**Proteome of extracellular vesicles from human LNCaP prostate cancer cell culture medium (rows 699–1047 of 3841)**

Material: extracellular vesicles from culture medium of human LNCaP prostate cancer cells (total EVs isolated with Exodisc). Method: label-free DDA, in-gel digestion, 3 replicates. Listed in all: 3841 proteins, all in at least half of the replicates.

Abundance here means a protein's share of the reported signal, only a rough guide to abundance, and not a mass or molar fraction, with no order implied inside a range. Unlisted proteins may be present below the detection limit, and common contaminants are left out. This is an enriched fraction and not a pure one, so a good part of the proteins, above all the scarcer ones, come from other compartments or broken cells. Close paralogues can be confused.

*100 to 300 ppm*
- AAK1 AP2-associated protein kinase 1
- ABAT 4-aminobutyrate aminotransferase, mitochondrial
- ABCE1 ATP-binding cassette sub-family E member 1
- ABHD10 Palmitoyl-protein thioesterase ABHD10, mitochondrial
- ACOT13 Acyl-coenzyme A thioesterase 13
- ACSL1 Long-chain-fatty-acid--CoA ligase 1
- ADAR Double-stranded RNA-specific adenosine deaminase
- AGTRAP Type-1 angiotensin II receptor-associated protein
- AHSA1 Activator of 90 kDa heat shock protein ATPase homolog 1
- AKR7A2 Aflatoxin B1 aldehyde reductase member 2
- AP1G1 AP-1 complex subunit gamma-1
- AP2A2 AP-2 complex subunit alpha-2
- AP2M1 AP-2 complex subunit mu
- API5 Apoptosis inhibitor 5
- ARL3 ADP-ribosylation factor-like protein 3
- ARPC5 Actin-related protein 2/3 complex subunit 5
- ATL3 Atlastin-3
- ATP1B3 Sodium/potassium-transporting ATPase subunit beta-3
- ATP2A2 Sarcoplasmic/endoplasmic reticulum calcium ATPase 2
- ATP6V1B2 V-type proton ATPase subunit B, brain isoform
- ATXN10 Ataxin-10
- B3GAT3 Galactosylgalactosylxylosylprotein 3-beta-glucuronosyltransferase 3
- B4GALT1 Beta-1,4-galactosyltransferase 1
- BAIAP2 BAR/IMD domain-containing adapter protein 2
- C2 Complement C2
- CACYBP Calcyclin-binding protein
- CAP1 Adenylyl cyclase-associated protein 1
- CAPZB F-actin-capping protein subunit beta
- CARS1 Cysteine--tRNA ligase, cytoplasmic
- CBS Cystathionine beta-synthase
- CDK5RAP3 CDK5 regulatory subunit-associated protein 3
- CKAP4 Cytoskeleton-associated protein 4
- CKAP5 Cytoskeleton-associated protein 5
- CLPX ATP-dependent clpX-like chaperone, mitochondrial
- CMBL Carboxymethylenebutenolidase homolog
- CNOT1 CCR4-NOT transcription complex subunit 1
- CNP 2',3'-cyclic-nucleotide 3'-phosphodiesterase
- COPE Coatomer subunit epsilon
- COPG2 Coatomer subunit gamma-2
- COPS5 COP9 signalosome complex subunit 5
- COPS7B COP9 signalosome complex subunit 7b
- COPS8 COP9 signalosome complex subunit 8
- CPD Carboxypeptidase D
- CSTF1 Cleavage stimulation factor subunit 1
- CTBP1 C-terminal-binding protein 1
- DBT Lipoamide acyltransferase component of branched-chain alpha-keto acid dehydrogenase complex, mitochondrial
- DCTN1 Dynactin subunit 1
- DDX21 Nucleolar RNA helicase 2
- DDX46 Probable ATP-dependent RNA helicase DDX46
- DDX6 Probable ATP-dependent RNA helicase DDX6
- DECR1 2,4-dienoyl-CoA reductase [(3E)-enoyl-CoA-producing], mitochondrial
- DNM1L Dynamin-1-like protein
- DNM2 Dynamin-2
- DSC2 Desmocollin-2
- EEF1B2 Elongation factor 1-beta
- EIF4A3 Eukaryotic initiation factor 4A-III
- EIF5 Eukaryotic translation initiation factor 5
- EIF6 Eukaryotic translation initiation factor 6
- EZR Ezrin
- FABP5 Fatty acid-binding protein 5
- FADS2 Acyl-CoA 6-desaturase
- FAM120A Constitutive coactivator of PPAR-gamma-like protein 1
- FBL rRNA 2'-O-methyltransferase fibrillarin
- FERMT2 Fermitin family homolog 2
- GBF1 Golgi-specific brefeldin A-resistance guanine nucleotide exchange factor 1
- GFUS GDP-L-fucose synthase
- GNAI2 Guanine nucleotide-binding protein G(i) subunit alpha-2
- GPHN Gephyrin
- GRSF1 G-rich sequence factor 1
- GSPT1 Eukaryotic peptide chain release factor GTP-binding subunit ERF3A
- GSTT1 Glutathione S-transferase theta-1
- H1-4 Histone H1.4
- HADH Hydroxyacyl-coenzyme A dehydrogenase, mitochondrial
- HADHB Trifunctional enzyme subunit beta, mitochondrial
- HLA-A HLA class I histocompatibility antigen, A alpha chain
- HMBS Porphobilinogen deaminase
- HNRNPL Heterogeneous nuclear ribonucleoprotein L
- HNRNPR Heterogeneous nuclear ribonucleoprotein R
- HRAS GTPase HRas
- IDI1 Isopentenyl-diphosphate Delta-isomerase 1
- ITGA6 Integrin alpha-6
- KHSRP Far upstream element-binding protein 2
- KPNA2 Importin subunit alpha-1
- KRT19 Keratin, type I cytoskeletal 19
- LAMA3 Laminin subunit alpha-3
- LGALS7 Galectin-7
- LIN7A Protein lin-7 homolog A
- LMNB1 Lamin-B1
- LRFN1 Leucine-rich repeat and fibronectin type III domain-containing protein 1
- LYZ Lysozyme C
- MACF1 Microtubule-actin cross-linking factor 1, isoforms 1/2/3/4/5
- MACROH2A2 Core histone macro-H2A.2
- MAGED2 Melanoma-associated antigen D2
- MAN1B1 Endoplasmic reticulum mannosyl-oligosaccharide 1,2-alpha-mannosidase
- MAN2A2 Alpha-mannosidase 2x
- MAN2B1 Lysosomal alpha-mannosidase
- MAPK3 Mitogen-activated protein kinase 3
- MATR3 Matrin-3
- MCM7 DNA replication licensing factor MCM7
- MDH1 Malate dehydrogenase, cytoplasmic
- ME2 NAD-dependent malic enzyme, mitochondrial
- MECP2 Methyl-CpG-binding protein 2
- MON2 Protein MON2 homolog
- MPP2 MAGUK p55 subfamily member 2
- MRPS27 Small ribosomal subunit protein mS27
- MYG1 MYG1 exonuclease
- MYOF Myoferlin
- NAA15 N-alpha-acetyltransferase 15, NatA auxiliary subunit
- NAE1 NEDD8-activating enzyme E1 regulatory subunit
- NAGLU Alpha-N-acetylglucosaminidase
- NBEA Neurobeachin
- NCSTN Nicastrin
- NDRG3 Protein NDRG3
- NDUFS1 NADH-ubiquinone oxidoreductase 75 kDa subunit, mitochondrial
- NFKB1 Nuclear factor NF-kappa-B p105 subunit
- NIPBL Nipped-B-like protein
- NME2 Nucleoside diphosphate kinase B
- NOMO1 BOS complex subunit NOMO1
- NONO Non-POU domain-containing octamer-binding protein
- NRP1 Neuropilin-1
- NSUN2 RNA cytosine C(5)-methyltransferase NSUN2
- NT5C2 Cytosolic purine 5'-nucleotidase
- NUDT21 Cleavage and polyadenylation specificity factor subunit 5
- NUP98 Nuclear pore complex protein Nup98-Nup96
- OGT UDP-N-acetylglucosamine--peptide N-acetylglucosaminyltransferase 110 kDa subunit
- OPA1 Dynamin-like GTPase OPA1, mitochondrial
- OXCT1 Succinyl-CoA:3-ketoacid coenzyme A transferase 1, mitochondrial
- PAFAH1B1 Platelet-activating factor acetylhydrolase IB subunit beta
- PAFAH1B3 Platelet-activating factor acetylhydrolase IB subunit alpha1
- PARK7 Parkinson disease protein 7
- PC Pyruvate carboxylase, mitochondrial
- PCCA Propionyl-CoA carboxylase alpha chain, mitochondrial
- PCCB Propionyl-CoA carboxylase beta chain, mitochondrial
- PFAS Phosphoribosylformylglycinamidine synthase
- PFKL ATP-dependent 6-phosphofructokinase, liver type
- PFKM ATP-dependent 6-phosphofructokinase, muscle type
- PFKP ATP-dependent 6-phosphofructokinase, platelet type
- PGAM5 Serine/threonine-protein phosphatase PGAM5, mitochondrial
- PGLYRP2 N-acetylmuramoyl-L-alanine amidase
- PHB1 Prohibitin 1
- PHF6 PHD finger protein 6
- PLOD3 Multifunctional procollagen lysine hydroxylase and glycosyltransferase LH3
- PMPCA Mitochondrial-processing peptidase subunit alpha
- POLR1C DNA-directed RNA polymerases I and III subunit RPAC1
- PPME1 Protein phosphatase methylesterase 1
- PPP1R10 Serine/threonine-protein phosphatase 1 regulatory subunit 10
- PPP3CA Protein phosphatase 3 catalytic subunit alpha
- PPP4C Serine/threonine-protein phosphatase 4 catalytic subunit
- PREP Prolyl endopeptidase
- PRKD1 Serine/threonine-protein kinase D1
- PRPF19 Pre-mRNA-processing factor 19
- PSMB10 Proteasome subunit beta type-10
- PSMD5 26S proteasome non-ATPase regulatory subunit 5
- PSMD8 26S proteasome non-ATPase regulatory subunit 8
- PSME3 Proteasome activator complex subunit 3
- PYCR3 Pyrroline-5-carboxylate reductase 3
- PYGL Glycogen phosphorylase, liver form
- RAB21 Ras-related protein Rab-21
- RAB3GAP2 Rab3 GTPase-activating protein non-catalytic subunit
- RANBP2 E3 SUMO-protein ligase RanBP2
- RCC2 Protein RCC2
- RDH11 Retinol dehydrogenase 11
- REEP6 Receptor expression-enhancing protein 6
- RPL18 Large ribosomal subunit protein eL18
- RPL7A Large ribosomal subunit protein eL8
- RPL8 Large ribosomal subunit protein uL2
- RPL9 Large ribosomal subunit protein uL6
- RPN2 Dolichyl-diphosphooligosaccharide--protein glycosyltransferase subunit 2
- RPS14 Small ribosomal subunit protein uS11
- RPS3A Small ribosomal subunit protein eS1
- RPS6 Small ribosomal subunit protein eS6
- RPS7 Small ribosomal subunit protein eS7
- RRM1 Ribonucleoside-diphosphate reductase large subunit
- RTCB RNA-splicing ligase RtcB homolog
- SART3 Spliceosome associated factor 3, U4/U6 recycling protein
- SCAMP4 Secretory carrier-associated membrane protein 4
- SCARB2 Lysosome membrane protein 2
- SCFD1 Sec1 family domain-containing protein 1
- SDC4 Syndecan-4
- SDCBP2 Syntenin-2
- SDHA Succinate dehydrogenase [ubiquinone] flavoprotein subunit, mitochondrial
- SEC13 Protein SEC13 homolog
- SEC23B Protein transport protein Sec23B
- SEC23IP SEC23-interacting protein
- SFXN3 Sideroflexin-3
- SKIC3 Superkiller complex protein 3
- SLC25A3 Solute carrier family 25 member 3
- SMC3 Structural maintenance of chromosomes protein 3
- SMC4 Structural maintenance of chromosomes protein 4
- SMCHD1 Structural maintenance of chromosomes flexible hinge domain-containing protein 1
- SNX1 Sorting nexin-1
- SOD1 Superoxide dismutase [Cu-Zn]
- SRSF7 Serine/arginine-rich splicing factor 7
- SSBP1 Single-stranded DNA-binding protein, mitochondrial
- STAT1 Signal transducer and activator of transcription 1-alpha/beta
- STON2 Stonin-2
- SYPL1 Synaptophysin-like protein 1
- TBL3 Transducin beta-like protein 3
- TLE3 Transducin-like enhancer protein 3
- TMBIM1 Protein lifeguard 3
- TMED10 Transmembrane emp24 domain-containing protein 10
- TMED9 Transmembrane emp24 domain-containing protein 9
- TOP2B DNA topoisomerase 2-beta
- TRRAP Transformation/transcription domain-associated protein
- TSPAN15 Tetraspanin-15
- TTYH3 Protein tweety homolog 3
- TXNL1 Thioredoxin-like protein 1
- UAP1 UDP-N-acetylhexosamine pyrophosphorylase
- UBA3 NEDD8-activating enzyme E1 catalytic subunit
- UBR4 E3 ubiquitin-protein ligase UBR4
- UBR5 E3 ubiquitin-protein ligase UBR5
- UGGT1 UDP-glucose:glycoprotein glucosyltransferase 1
- UNC45A Protein unc-45 homolog A
- VDAC2 Non-selective voltage-gated ion channel VDAC2
- VLDLR Very low-density lipoprotein receptor
- VPS25 Vacuolar protein-sorting-associated protein 25
- VPS37B Vacuolar protein sorting-associated protein 37B
- VPS4B Vacuolar protein sorting-associated protein 4B
- VPS8 Vacuolar protein sorting-associated protein 8 homolog
- XRN2 5'-3' exoribonuclease 2
- ZG16B Pancreatic adenocarcinoma up-regulated factor

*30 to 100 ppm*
- ABHD14B Putative protein-lysine deacylase ABHD14B
- ACADSB Short/branched chain specific acyl-CoA dehydrogenase, mitochondrial
- ACOT1 Acyl-coenzyme A thioesterase 1
- ACTL6A Actin-like protein 6A
- ACTN1 Alpha-actinin-1
- AIMP1 Aminoacyl tRNA synthase complex-interacting multifunctional protein 1
- AIMP2 Aminoacyl tRNA synthase complex-interacting multifunctional protein 2
- APMAP Adipocyte plasma membrane-associated protein
- ARFIP1 Arfaptin-1
- ARG2 Arginase-2, mitochondrial
- ATP2B4 Plasma membrane calcium-transporting ATPase 4
- BABAM2 BRISC and BRCA1-A complex member 2
- BRI3BP BRI3-binding protein
- C1R Complement C1r subcomponent
- COPZ1 Coatomer subunit zeta-1
- CPNE1 Copine-1
- CRYBG3 Very large A-kinase anchor protein
- DHX29 ATP-dependent RNA helicase DHX29
- DLG1 Disks large homolog 1
- DNAJA2 DnaJ homolog subfamily A member 2
- EEF1D Elongation factor 1-delta
- EIF2S2 Eukaryotic translation initiation factor 2 subunit 2
- EIF3K Eukaryotic translation initiation factor 3 subunit K
- EIF3M Eukaryotic translation initiation factor 3 subunit M
- EIF4E Eukaryotic translation initiation factor 4E
- EIF5A Eukaryotic translation initiation factor 5A-1
- ELP1 Elongator complex protein 1
- EML4 Echinoderm microtubule-associated protein-like 4
- ENDOD1 Endonuclease domain-containing 1 protein
- ERLIN2 Erlin-2
- ERO1A ERO1-like protein alpha
- F11R Junctional adhesion molecule A
- FGFRL1 Fibroblast growth factor receptor-like 1
- FN3KRP Ketosamine-3-kinase
- FNTB Protein farnesyltransferase subunit beta
- FSCN1 Fascin
- FUBP1 Far upstream element-binding protein 1
- GNS N-acetylglucosamine-6-sulfatase
- GOLGA3 Golgin subfamily A member 3
- GPC1 Glypican-1
- GRB2 Growth factor receptor-bound protein 2
- H2AZ1 Histone H2A.Z
- HNRNPF Heterogeneous nuclear ribonucleoprotein F
- HNRNPUL2 Heterogeneous nuclear ribonucleoprotein U-like protein 2
- HS3ST1 Heparan sulfate glucosamine 3-O-sulfotransferase 1
- IDE Insulin-degrading enzyme
- IDUA Alpha-L-iduronidase
- IGF2BP3 Insulin-like growth factor 2 mRNA-binding protein 3
- IMMT MICOS complex subunit MIC60
- IPO9 Importin-9
- IST1 IST1 homolog
- ISYNA1 Inositol-3-phosphate synthase 1
- KHDRBS1 KH domain-containing, RNA-binding, signal transduction-associated protein 1
- KLK3 Prostate-specific antigen
- LPCAT1 Lysophosphatidylcholine acyltransferase 1
- MCM2 DNA replication licensing factor MCM2
- MCM6 DNA replication licensing factor MCM6
- MIA3 Transport and Golgi organization protein 1 homolog
- MPI Mannose-6-phosphate isomerase
- MTAP S-methyl-5'-thioadenosine phosphorylase
- MYH14 Myosin-14
- MYO1C Unconventional myosin-Ic
- NIPSNAP2 Protein NipSnap homolog 2
- NLN Neurolysin, mitochondrial
- NME3 Nucleoside diphosphate kinase 3
- NOP56 Nucleolar protein 56
- NUDT5 ADP-sugar pyrophosphatase
- NUP205 Nuclear pore complex protein Nup205
- NUP93 Nuclear pore complex protein Nup93
- OPLAH 5-oxoprolinase
- OSGEP tRNA N6-adenosine threonylcarbamoyltransferase
- PAFAH1B2 Platelet-activating factor acetylhydrolase IB subunit alpha2
- PAIP1 Polyadenylate-binding protein-interacting protein 1
- PCDHB2 Protocadherin beta-2
- PCMT1 Protein-L-isoaspartate(D-aspartate) O-methyltransferase
- PCYOX1 Prenylcysteine oxidase 1
- PGRMC2 Membrane-associated progesterone receptor component 2
- PLXDC2 Plexin domain-containing protein 2
- PRKACB cAMP-dependent protein kinase catalytic subunit beta
- PRPF40A Pre-mRNA-processing factor 40 homolog A
- PSMD4 26S proteasome non-ATPase regulatory subunit 4
- PTGR1 Prostaglandin reductase 1
- PTGR2 Prostaglandin reductase 2
- QTRT1 Queuine tRNA-ribosyltransferase catalytic subunit 1
- RAB18 Ras-related protein Rab-18
- RAB6A Ras-related protein Rab-6A
- RAD23B UV excision repair protein RAD23 homolog B
- RALA Ras-related protein Ral-A
- RAP1GDS1 Rap1 GTPase-GDP dissociation stimulator 1
- RBBP4 Histone-binding protein RBBP4
- RBM10 RNA-binding protein 10
- RBMX RNA-binding motif protein, X chromosome
- RHOT2 Mitochondrial Rho GTPase 2
- RPA2 Replication protein A 32 kDa subunit
- RPL14 Large ribosomal subunit protein eL14
- RPL17 Large ribosomal subunit protein uL22
- RPL22L1 Ribosomal protein eL22-like
- RPL35 Large ribosomal subunit protein uL29
- RPS25 Small ribosomal subunit protein eS25
- RRAS Ras-related protein R-Ras
- SAE1 SUMO-activating enzyme subunit 1
- SAMM50 Sorting and assembly machinery component 50 homolog
- SBDS Ribosome maturation protein SBDS
- SCAMP1 Secretory carrier-associated membrane protein 1
- SERPINE2 Glia-derived nexin
- SF3B2 Splicing factor 3B subunit 2
- SLC16A1 Monocarboxylate transporter 1
- SNX6 Sorting nexin-6
- SRM Spermidine synthase
- SSRP1 FACT complex subunit SSRP1
- ST14 Suppressor of tumorigenicity 14 protein
- TBC1D9B TBC1 domain family member 9B
- TMED4 Transmembrane emp24 domain-containing protein 4
- TSPAN33 Tetraspanin-33
- TWF2 Twinfilin-2
- TYMP Thymidine phosphorylase
- UBA6 Ubiquitin-like modifier-activating enzyme 6
- UBE2N Ubiquitin-conjugating enzyme E2 N
- UBE2O (E3-independent) E2 ubiquitin-conjugating enzyme
- UBR2 E3 ubiquitin-protein ligase UBR2
- UQCRC1 Cytochrome b-c1 complex subunit 1, mitochondrial
- UQCRC2 Cytochrome b-c1 complex subunit 2, mitochondrial
- VIRMA Protein virilizer homolog
- VPS28 Vacuolar protein sorting-associated protein 28 homolog
- WASHC5 WASH complex subunit 5
- WDR26 WD repeat-containing protein 26
- XPO7 Exportin-7
- XPOT Exportin-T